## Cisplatin-resistant versus control human A549 lung adenocarcinoma cells

Cisplatin is a platinum drug that crosslinks DNA and kills dividing cells. It is a mainstay of lung cancer treatment, but tumours often become resistant to it. This study compared a cisplatin-resistant population of A549 lung adenocarcinoma cells with control A549 cells. The two populations were labelled with light or heavy lysine and analysed together.

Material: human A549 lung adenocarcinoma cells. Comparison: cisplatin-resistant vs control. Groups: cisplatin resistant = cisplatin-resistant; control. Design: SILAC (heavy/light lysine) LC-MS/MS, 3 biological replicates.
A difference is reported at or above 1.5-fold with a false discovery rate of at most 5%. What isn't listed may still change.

Of 1260 proteins compared, 14 were higher and 1 lower in “cisplatin resistant” than in “control”.

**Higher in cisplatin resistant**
• NADPH:adrenodoxin oxidoreductase, mitochondrial (FDXR) [P22570]	4-fold, 3/3 agree
• Stomatin (STOM) [P27105]	3.1-fold, 3/3 agree
• Quinone oxidoreductase PIG3 (TP53I3) [Q53FA7]	3-fold, 3/3 agree
• Epidermal growth factor receptor kinase substrate 8-like protein 2 (EPS8L2) [Q9H6S3]	2.8-fold, 3/3 agree
• Proliferating cell nuclear antigen (PCNA) [P12004]	2.2-fold, 3/3 agree
• 14-3-3 protein sigma (SFN) [P31947]	2.1-fold, 3/3 agree
• Fructose-2,6-bisphosphatase TIGAR (TIGAR) [Q9NQ88]	2-fold, 3/3 agree
• Protein phosphatase methylesterase 1 (PPME1) [Q9Y570]	2-fold, 3/3 agree
• Aldehyde dehydrogenase, dimeric NADP-preferring (ALDH3A1) [P30838]	1.8-fold, 3/3 agree
• Carboxymethylenebutenolidase homolog (CMBL) [Q96DG6]	1.7-fold, 3/3 agree
• DNA damage-binding protein 1 (DDB1) [Q16531]	1.7-fold, 3/3 agree
• Ephrin type-A receptor 2 (EPHA2) [P29317]	1.7-fold, 3/3 agree
• Gelsolin (GSN) [P06396]	1.6-fold, 3/3 agree
• DNA ligase 1 (LIG1) [P18858]	1.6-fold, 3/3 agree

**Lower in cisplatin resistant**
• Dynamin-2 (DNM2) [P50570]	2.2-fold, 3/3 agree

Many of the proteins raised in the resistant cells are classic p53 target genes: FDXR, TP53I3 (PIG3), TIGAR and 14-3-3 sigma (SFN). A549 cells carry wild-type p53, so this points to an ongoing DNA damage response. DNA replication and repair factors such as PCNA, DDB1 and DNA ligase 1 are also higher. The resistant cells are a separately derived population, so a few differences may reflect drift during selection rather than resistance itself.